**CTF18 Chromosome transmission fidelity protein 18, Saccharomyces cerevisiae**

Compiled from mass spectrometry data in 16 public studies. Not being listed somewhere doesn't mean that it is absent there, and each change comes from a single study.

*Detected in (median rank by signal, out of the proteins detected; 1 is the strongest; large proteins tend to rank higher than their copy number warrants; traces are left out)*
cultured cells [no. 2300 of 3900 (9 studies, middle half 2300 to 2500)]

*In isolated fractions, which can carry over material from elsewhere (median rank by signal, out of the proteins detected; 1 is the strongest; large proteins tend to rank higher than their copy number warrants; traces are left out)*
cultured cells, chromatin [no. 1000 of 4600 (1 study)]

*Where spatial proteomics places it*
nucleus [yeast cells]

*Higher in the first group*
tunicamycin (4 h) vs untreated [wild-type Saccharomyces cerevisiae cells grown in SCD medium]: 1.9-fold (n=4)
tunicamycin (4 h) vs untreated, in rpn4 deletion cells [wild-type Saccharomyces cerevisiae cells grown in SCD medium]: 1.5-fold (n=4)
2 h recovery vs YPE growth, wild type [Saccharomyces cerevisiae cells]: 1.5-fold (n=3)

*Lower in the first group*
spe1 deletion vs wild type, both under 6 h nitrogen starvation [Saccharomyces cerevisiae BY4741 yeast cells]: 3.7-fold (n=4)
desiccated and rehydrated soluble fraction vs total lysate [clarified lysate of Saccharomyces cerevisiae BY4742 cells from log-phase culture]: 1.6-fold (n=3)

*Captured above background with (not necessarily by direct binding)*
GFP-Psf2 pull-down vs untagged control, S phase [anti-GFP pull-downs from Saccharomyces cerevisiae cells]: 9.2-fold (n=3)
GFP-Psf2 pull-down vs untagged control, hydroxyurea-arrested S phase [anti-GFP pull-downs from Saccharomyces cerevisiae cells]: 4.1-fold (n=3)

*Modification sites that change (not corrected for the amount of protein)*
S659 phosphorylation (P49956): nitrogen starvation vs exponential growth, wild type [Saccharomyces cerevisiae wild-type cells grown in synthetic dextrose complete medium]: 1.6-fold lower (n=6)
S676 phosphorylation (P49956): rapamycin for 1 h vs untreated, in npr1 deletion cells [Saccharomyces cerevisiae cells grown in synthetic dextrose complete medium]: 1.7-fold higher (n=3)
T715 phosphorylation (P49956): rapamycin for 1 h vs untreated, in npr1 deletion cells [Saccharomyces cerevisiae cells grown in synthetic dextrose complete medium]: 2-fold higher (n=3)